Neuropilin-2 (Nrp2) in Mus musculus

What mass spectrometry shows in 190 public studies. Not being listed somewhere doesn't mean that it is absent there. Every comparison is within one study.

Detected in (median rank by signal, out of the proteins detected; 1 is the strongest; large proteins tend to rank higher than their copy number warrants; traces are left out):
- ML-1 cells — no. 640 of 7000 (1 study)
- blood myeloid cells — no. 760 of 6000 (1 study)
- E0771 cells — no. 920 of 6000 (1 study)
- amniotic fluid — no. 310 of 530 (1 study)
- tenocytes — no. 1100 of 6200 (1 study)
- pulmonary artery smooth muscle cells — no. 680 of 2200 (1 study)
- hippocampal neurons — no. 1300 of 7300 (2 studies, 1100 to 1500)
- blood plasma — no. 840 of 2400 (1 study)
- liver sinusoidal endothelial cells — no. 1500 of 6500 (1 study)
- cultured hippocampal neurons — no. 1300 of 4400 (1 study)
- ovary — no. 1700 of 7900 (1 study)
- podocytes — no. 1700 of 7400 (1 study)
- embryo head — no. 1800 of 7400 (1 study)
- N9 microglia — no. 1800 of 6300 (1 study)
- hepatoma cells — no. 2300 of 8600 (1 study)
- J774A.1 cells — no. 1900 of 5900 (1 study)
- RAW264.7 cells (Mus musculus with Streptococcus suis) — no. 1400 of 2800 (1 study)
- RAW264.7 cells — no. 1900 of 5300 (3 studies, 1500 to 2200)
- primary neurons — no. 2500 of 9200 (1 study)
- NIH-3T3 cells — no. 2000 of 5800 (2 studies, 1700 to 2300)
- bone marrow-derived macrophages — no. 2000 of 5600 (10 studies, middle half 1500 to 2100)
- cerebrospinal fluid — no. 1200 of 1900 (3 studies, 930 to 1300)
- B16-F10 cells — no. 2500 of 7400 (1 study)
- lymph node fibroblastic reticular cells — no. 1600 of 2800 (1 study)
- somites — no. 2600 of 7500 (1 study)
- cortical neurons — no. 2600 of 6900 (3 studies, 2500 to 3000)
- lung tumor — no. 2400 of 5500 (1 study)
- neuroblastoma tumor — no. 3000 of 8200 (2 studies, 2800 to 3300)
- anterior presomitic mesoderm — no. 3000 of 7500 (1 study)
- dentate gyrus — no. 2100 of 3800 (2 studies, 1400 to 2900)
- embryonic fibroblasts — no. 2800 of 6500 (15 studies, middle half 2300 to 4000)
- C2C12 cells — no. 2700 of 6100 (2 studies, 2200 to 3200)
- cerebral cortex — no. 2800 of 6100 (2 studies, 2000 to 3500)
- hippocampus — no. 2500 of 5000 (26 studies, middle half 1900 to 3200)
- cortical GFP-negative cells — no. 2400 of 4700 (1 study)
- BV-2 cells — no. 2800 of 6100 (2 studies, 1700 to 3900)
- Hoxb8-derived macrophages — no. 2600 of 5100 (2 studies, 1600 to 3500)
- immortalized macrophages — no. 2500 of 4900 (1 study)
- osteoclasts — no. 2100 of 3500 (1 study)
- large intestine — no. 3100 of 7300 (1 study)
- macrophages — no. 2700 of 5500 (2 studies, 2500 to 3000)
- LLC cells — no. 2700 of 5500 (1 study)
- hypothalamus — no. 3000 of 6700 (4 studies, 2200 to 3500)
- colon — no. 3500 of 8200 (4 studies, 2600 to 4200)
- fibroblasts — no. 3400 of 7900 (1 study)
- posterior presomitic mesoderm — no. 3300 of 7400 (1 study)
- IMG microglial cells — no. 3400 of 7700 (2 studies, 3000 to 3800)
- preosteoclasts — no. 2900 of 5600 (1 study)
- thalamus — no. 3700 of 8800 (1 study)
- stomach — no. 3500 of 7700 (3 studies, 3300 to 4300)
- brain — no. 3300 of 6900 (15 studies, middle half 2500 to 4700)
- NSC-34 cells — no. 3400 of 6300 (1 study)
- B16 cells — no. 3200 of 5600 (1 study)
- CD8+ T cells — no. 3800 of 7700 (1 study)
- small intestine — no. 3400 of 6000 (2 studies, 3300 to 3500)
- striatum — no. 4200 of 8800 (1 study)
- cultured microglia — no. 3800 of 7000 (1 study)
- immortalized bone marrow-derived macrophages — no. 3600 of 6300 (1 study)
- calvaria — no. 3100 of 4600 (1 study)
- heart — no. 3300 of 5100 (2 studies, 1700 to 4800)
- testis — no. 4600 of 9500 (2 studies, 3900 to 5200)
- LM3 cells — no. 3600 of 5800 (1 study)
- brown adipose tissue — no. 3600 of 6000 (5 studies, 2800 to 4700)
- Neuro-2a cells — no. 4100 of 7200 (2 studies, 4000 to 4200)
- nucleus accumbens — no. 3600 of 5400 (1 study)
- sciatic nerve — no. 4200 of 7000 (3 studies, 3100 to 4400)
- head — no. 4000 of 5800 (1 study)
- jejunum — no. 4600 of 7600 (2 studies, 2900 to 6400)
- diaphragm — no. 4200 of 6100 (1 study)
- adipose tissue — no. 4400 of 6500 (1 study)
- dorsal root ganglion — no. 5400 of 8800 (2 studies, 5200 to 5600)
- lung — no. 5300 of 8400 (3 studies, 4100 to 5400)
- lung fibroblasts — no. 4800 of 7100 (1 study)
- intestine — no. 5100 of 7800 (2 studies, 4900 to 5300)
- visceral adipose tissue — no. 5800 of 8700 (1 study)
- subcutaneous adipose tissue — no. 5900 of 8700 (1 study)
- kidney glomerulus — no. 6100 of 8800 (1 study)
- kidney — no. 7000 of 11000 (1 study)
- liver — no. 7200 of 11000 (1 study)

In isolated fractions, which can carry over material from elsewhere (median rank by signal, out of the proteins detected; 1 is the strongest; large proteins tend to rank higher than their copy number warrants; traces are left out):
- B16-F1R2 cells, extracellular vesicles — no. 57 of 1500 (1 study)
- B16-F10 cells, extracellular vesicles — no. 88 of 1400 (2 studies, 75 to 100)
- HCA1 hepatocellular carcinoma cells, extracellular vesicles — no. 71 of 560 (1 study)
- 9091 pancreatic cancer cells, culture medium — no. 160 of 2700 (1 study)
- dermal microvascular endothelial cells, extracellular vesicles — no. 180 of 3300 (1 study)
- bone marrow-derived macrophages, phagosomes — no. 170 of 2100 (1 study)
- 8661 pancreatic cancer cells, culture medium — no. 200 of 2600 (1 study)
- B16-F1 cells, extracellular vesicles — no. 180 of 1500 (1 study)
- RAW264.7 osteoclast-like cells, extracellular vesicles — no. 140 of 610 (1 study)
- RAW264.7 cells, phagosomes — no. 320 of 2800 (1 study)
- brain endothelial cells, culture medium — no. 290 of 2000 (1 study)
- MC3T3-E1 osteoblasts, extracellular vesicles — no. 180 of 650 (1 study)
- embryonic stem cells, cell surface — no. 220 of 1000 (1 study)
- K7M2 cells, extracellular vesicles — no. 210 of 700 (1 study)
- brain endothelial cells, extracellular vesicles — no. 720 of 4900 (1 study)
- urinary bladder, integral membranes — no. 510 of 1800 (1 study)
- cancer-associated fibroblasts, culture medium — no. 810 of 3400 (1 study)
- brain, membranes — no. 1100 of 4600 (1 study)
- small intestinal epithelial cells, membranes — no. 1700 of 6400 (1 study)
- gonadal white adipocytes, culture medium — no. 2000 of 6900 (1 study)
- hippocampus, synaptosomes — no. 2400 of 8100 (1 study)

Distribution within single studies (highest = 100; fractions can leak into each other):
- cultured microglia 100, BV-2 cells 20
- hippocampus 100, cerebral cortex 30, cerebellum 23
- fractions of 4T1 cells: small extracellular vesicles 100, motile vesicles 54, 2800 g pellet 35, large extracellular vesicles 22, down to blebbisomes 17

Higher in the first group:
- B cells purified from lymph nodes of adult C57BL/6 mice; anti-CD40 + IL-4 (40 h) vs naive: quantified only in CD40 + IL-4 (n=3)
- B cells purified from lymph nodes of adult C57BL/6 mice; anti-IgM + anti-CD40 + IL-4 (40 h) vs naive: quantified only in IgM + CD40 + IL-4 (n=3)
- B cells purified from lymph nodes of adult C57BL/6 mice; anti-IgM + IL-4 (40 h) vs naive: quantified only in IgM + IL-4 (n=3)
- cytoplasmic fraction of bone marrow cells from INR leukemic mice co-cultured with bone marrow endothelial cells; Compound 27 Elovl1 inhibitor (5 days) vs vehicle: 1.7× (n=3)
- membrane fraction of bone marrow cells from INR leukemic mice co-cultured with bone marrow endothelial cells; Compound 27 Elovl1 inhibitor (7 days) vs vehicle: 2.9× (n=3)
- interscapular brown adipose tissue of mice; high-fat diet vs normal chow diet: 1.3× (n=4)
- C2C12 mouse myoblast cell lysates; Igf2 GGCT motif deletion vs wild type: 1.7×
- conditioned serum-free medium of differentiated C2C12 myotubes; insulin (10 nM, 6 h) vs untreated: 1.5× (n=5)
- mouse C3H10T1/2 cells; Acly shRNA knockdown vs control: 1.6× (n=3)
- mouse embryonic fibroblasts and early iPSC colonies during reprogramming with Yamanaka factors; CYLD-deficient vs wild-type, day 3 of reprogramming: 1.6× (n=3)
- mouse embryonic fibroblasts and early iPSC colonies during reprogramming with Yamanaka factors; CYLD-deficient vs wild-type, day 4 of reprogramming: 1.5× (n=3)
- conditioned Opti-MEM medium (secretome) of doxycycline-induced Cas9 mouse embryonic fibroblasts; Dmxl1 and Dmxl2 double knockout vs control sgRNA: 3.2× (n=5)
- femoral diaphysis of C57BL/6J mice flown on the International Space Station; microgravity vs artificial 1 g, both during spaceflight: 3.2× (n=5)
- mouse embryonic stem cell-derived gastruloids; 120 h vs 0 h: quantified only in 120 h (n=3)
- mouse Hepa1-6 hepatoma cells; 6-AN/Cys@ZIF-8 (24 h) vs untreated: 1.7× (n=4)
- immortalized adult-derived mouse microglial (IMG) cells; LPS (24 h) vs untreated, in wild type cells: 1.5× (n=3)
- immortalised bone marrow-derived macrophages (iBMDM) from mice, control sgRNA; LPS (12 h) vs untreated: 1.5× (n=4)
- immortalized mouse macrophages (wild type); LPS (6 h) vs untreated: 1.6× (n=3)
- J774.2 mouse macrophage cells; Mycobacterium tuberculosis infection (MOI 5, 24 h) vs uninfected: 2× (n=3)
- cultured mouse keratinocytes co-cultured with dermal fibroblasts; Foxn1 overexpression vs GFP control, both in normoxia: 1.6×
- cultured mouse keratinocytes co-cultured with dermal fibroblasts; Foxn1 overexpression vs GFP control, both in hypoxia: 1.5×
- quiescent primary lung fibroblasts from mice, grown to confluence in culture; 450 mOsm/l medium vs 350 mOsm/l control, both at 37 °C: 1.4× (n=2)
- macrophages differentiated in culture from mouse Hoxb8 progenitors with M-CSF; LPS (100 ng/ml, 24 h) vs untrained: 2.7× (n=4)
- macrophages differentiated in culture from mouse Hoxb8 progenitors with M-CSF; poly(I:C) (10 µg/ml, 24 h) vs untrained: 2.8× (n=4)
- mouse embryonic fibroblast (MEF) cells; osmotic stress (sucrose 450 mosm/L, 24 h) vs control medium, both mock transfected: 8.4× (n=5)
- mouse embryonic fibroblast (MEF) cells; osmotic stress (sucrose 450 mosm/L, 24 h) vs control medium, both Bpgm knockdown: 6.6× (n=5)
- preosteoclasts derived from mouse bone marrow cells cultured with M-CSF; RANKL vs no RANKL, both with M-CSF and arginine: 5.1× (n=4)
- serum-free conditioned medium of mouse RAW264.7 macrophage cells; DMXAA (4 h) vs DMSO: 1.6× (n=3)
- phagosomes isolated from RAW264.7 mouse macrophages; IFN-γ activation vs resting: 1.8× (n=3)

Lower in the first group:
- splenic follicular B cells from mice, sorted and activated in culture with anti-IgM and IL-4 for 24 h; Myc knockout vs control: 2.1× (n=3)
- amniotic fluid of mouse fetuses; day 15 vs day 13: 2.1× (n=3)
- bone marrow-derived macrophages differentiated in vitro with M-CSF from C57BL/6J mice; LPS plus dexamethasone vs LPS alone (24 h): 2.5× (n=4)
- brain of C57BL/6J mice; 4 weeks vs 1 week of age: 2.8× (n=9)
- EpCAM+ colonic epithelial cells sorted from distal colon of C57BL/6 mice; wild-type C. rodentium-attached cells (6 dpi) vs uninfected: 1.5× (n=3)
- EpCAM+ colonic epithelial cells sorted from distal colon of C57BL/6 mice; CRM12 C. rodentium-attached cells (6 dpi) vs uninfected: 1.4× (n=3)
- cultured dorsal root ganglion explants of adult wild-type mice; oxaliplatin (50 uM, 48 h) vs vehicle: 1.6× (n=4)
- mouse embryonic fibroblasts and early iPSC colonies during reprogramming with Yamanaka factors; day 3 vs day 0 of reprogramming, CYLD-deficient: 1.7× (n=3)
- mouse embryonic fibroblasts with wild-type eIF2α (S/S); 200 nM halofuginone (5 h) vs untreated, in eIF2α S/S cells: 1.5× (n=2)
- mouse embryonic fibroblasts with non-phosphorylatable eIF2α (S51A, A/A); 200 nM halofuginone (5 h) vs untreated, in eIF2α A/A cells: 1.5× (n=2)
- medium conditioned for 24 h by gonadal white adipose tissue adipocytes from high-fat-diet-fed mice; medium from Atg7 knockout adipocytes vs medium from wild type adipocytes, both on high-fat diet: 3× (n=4)
- immortalized bone-marrow-derived macrophages from mice; transfected Kdo2-lipid A (1 ng/mL, 24 h) vs untreated: 2.8× (n=3)
- immortalized bone-marrow-derived macrophages from mice; Pam3CSK4 priming then transfected Kdo2-lipid A vs untreated: 2.6× (n=3)
- extracellular vesicles from J774 mouse macrophage cultures; Coxiella burnetii infection vs uninfected: 1.9×
- mouse kidney medullary (KM) cells; ethanol vs untreated, in wild-type cells: quantified only in WT untreated (n=3)
- mouse NIH/3T3 fibroblasts; cycloheximide vs control: 1.7× (n=4)
- preosteoclasts derived from mouse bone marrow cells cultured with M-CSF; recombinant arginase 1 (arginine depletion) vs none, both with RANKL and M-CSF: 1.6× (n=4)

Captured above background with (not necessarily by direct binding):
- primary hippocampal neurons from wild-type neonatal mice cultured to DIV12, biotinylated by antibody-guided proximity labeling; anti-IgLON5 antibody-induced IgLON5 cluster proximity labeling vs control IgG labeling: 4.4× (n=4)
- acyl-biotin exchange pull-downs from immortalized mouse bone marrow-derived macrophages; hydroxylamine-treated vs no-hydroxylamine control, untreated cells: 4× (n=3)
- acyl-biotin exchange pull-downs from immortalized mouse bone marrow-derived macrophages; hydroxylamine-treated vs no-hydroxylamine control, LPS-stimulated cells: 3.9× (n=3)

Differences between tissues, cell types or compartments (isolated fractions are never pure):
- extracellular vesicles from mouse 4T1 breast cancer cells; MoVes vs small EVs: 1.6× lower (n=3)
- extracellular vesicles from mouse 4T1 breast cancer cells; MoVes vs large EVs: 2.1× higher (n=3)
- Mus musculus; brain capillary fraction vs whole brain lysate: 1.8× lower (n=4)